**Lactococcus lactis carB Carbamoyl phosphate synthase large chain [Q9CFV2]**

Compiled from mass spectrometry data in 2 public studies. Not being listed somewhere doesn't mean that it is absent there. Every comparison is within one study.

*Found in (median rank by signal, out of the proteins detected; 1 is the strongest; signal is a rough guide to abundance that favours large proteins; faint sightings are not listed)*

- cultured cells — no. 400 of 1000 (1 study)
- cultured cells — no. 530 of 890 (1 study)

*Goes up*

- pH 8 vs pH 6 [Lactococcus lactis subsp. lactis biovar diacetylactis FM03 cells from lactose-limited chemostats]: 2× (n=4)